Growth arrest-specific protein 2 (GAS2) in Homo sapiens [O43903]

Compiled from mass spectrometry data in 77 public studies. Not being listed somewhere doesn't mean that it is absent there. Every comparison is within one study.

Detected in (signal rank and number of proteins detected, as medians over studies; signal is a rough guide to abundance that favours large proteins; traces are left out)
• OPM-2 cells | rank 1400 of 8100 (1 study)
• JJN-3 cells | rank 1600 of 8400 (1 study)
• glomerulus | rank 880 of 1900 (3 studies, 600 to 1300)
• kidney organoids | rank 1300 of 3500 (1 study)
• MM.1S cells | rank 1800 of 5400 (7 studies, 1500 to 2500)
• glomeruli | rank 1000 of 1600 (3 studies, 320 to 1100)
• teratoma | rank 1500 of 3400 (1 study)
• RPMI 8226 cells | rank 1900 of 4900 (1 study)
• LP-1 cells | rank 2400 of 8100 (1 study)
• HepG2 cells | rank 2400 of 7200 (15 studies, middle half 1800 to 2800)
• hepatocytes | rank 2000 of 3800 (4 studies, 1400 to 2200)
• MO3.13 cells | rank 1900 of 3100 (1 study)
• primary hepatocytes | rank 2600 of 5400 (2 studies, 2400 to 2800)
• liver | rank 2600 of 4900 (11 studies, middle half 2400 to 2700)
• Huh7 cells | rank 3300 of 8200 (5 studies, 2500 to 5300)
• RKO cells | rank 3200 of 5900 (1 study)
• exocrine pancreas | rank 3500 of 6700 (1 study)
• bone marrow plasma cells | rank 3100 of 4900 (2 studies, 2700 to 3400)
• SD-1 cells | rank 3400 of 5700 (1 study)
• Jurkat cells | rank 3600 of 6500 (5 studies, 2100 to 5600)
• HepAD38 cells | rank 3000 of 4400 (1 study)
• pancreatic islets | rank 3900 of 6900 (1 study)
• midbrain organoids | rank 3800 of 6300 (1 study)
• Huh7 cells (Homo sapiens with MERS coronavirus) | rank 4000 of 6900 (1 study)
• Huh7 cells (Homo sapiens with SARS coronavirus) | rank 4000 of 6500 (1 study)
• VL-17A cells | rank 3900 of 6100 (1 study)
• 22Rv1 cells | rank 3900 of 5800 (2 studies, 3200 to 4600)
• pancreatic neuroendocrine neoplasm | rank 4400 of 7000 (1 study)
• iPSC-derived retinal pigment epithelium | rank 5100 of 7600 (1 study)
• NCI-H929 cells | rank 5800 of 8500 (1 study)
• HCT116 cells | rank 7300 of 11000 (1 study)
• SK-MEL-28 cells | rank 7400 of 11000 (1 study)

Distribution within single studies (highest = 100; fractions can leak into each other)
• liver cancer cell lines 100, soft tissue cancer cell lines 74, autonomic ganglia cancer cell lines 23, bone cancer cell lines 16, down to pleura cancer cell lines 10
• HCC1569 cells 100, BT-549 cells 19, HCC1937 cells 18, HCC1954 cells 16, down to LCC2 cells 13
• P12-ICHIKAWA cells 100, A3 cells 54, Jurkat cells 53, COG-LL-356h cells 46, down to BE-13 cells 3
• HuH-1 cells 100, HepG2 cells 90, Huh7 cells 78, Hep3B cells 52, down to SNU-182 cells 9
• HuH-1 cells 100, HepG2 cells 89, Huh7 cells 78, Hep3B cells 52, down to SNU-182 cells 9

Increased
• 22Rv1 prostate cancer cells vs benign RWPE-1 cells, both in MEM — human 22Rv1 prostate cancer cells vs human RWPE-1 benign prostate epithelial cells — quantified only in 22Rv1 (n=3)
• doxycycline-induced EWSR1-ERG knockdown vs untreated — human CHLA-25 Ewing sarcoma cells with doxycycline-inducible EWSR1-ERG shRNA — 1.9x (n=3)
• differentiation for 10 days vs undifferentiated, wild type — human SH-SY5Y neuroblastoma cells — 4.4x (n=3)

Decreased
• ancestral SARS-CoV-2 (7 days) vs UV-inactivated ancestral virus — human Calu-3 lung adenocarcinoma cells — 1.5x (n=3)
• ancestral SARS-CoV-2 (7 days) vs not infected — human Calu-3 lung adenocarcinoma cells — 1.5x (n=3)
• alpha variant SARS-CoV-2 (7 days) vs not infected — human Calu-3 lung adenocarcinoma cells — 1.8x (n=3)
• ATG12 knockout vs wild type — human H9 embryonic stem cell-derived induced neurons at day 20 of differentiation — 1.4x (n=4)
• activation for 18 h vs unstimulated — human Jurkat T cells — 1.8x (n=3)
• hepatocellular carcinoma tumor vs adjacent non-tumor tissue — liver tissue from patients with hepatocellular carcinoma — 3x (n=124)
• large cell carcinoma vs adenocarcinoma — early-stage non-small cell lung cancer tumours — 1.8x (n=22)
• IFN-γ (48 h) vs no IFN-γ, both with negative control siRNA — human NCI-H1944 lung adenocarcinoma cells — 1.3x (n=3)
• 12 h after enzymatic dissociation vs undissociated monolayer — human induced pluripotent stem cell-derived retinal pigment epithelium monolayers — 1.4x (n=3)
• 48 h after enzymatic dissociation vs undissociated monolayer — human induced pluripotent stem cell-derived retinal pigment epithelium monolayers — 2.3x (n=3)

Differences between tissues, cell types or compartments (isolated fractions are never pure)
• HepG2 cells vs PH5CH hepatocytes — Homo sapiens — quantified only in HepG2 (n=3)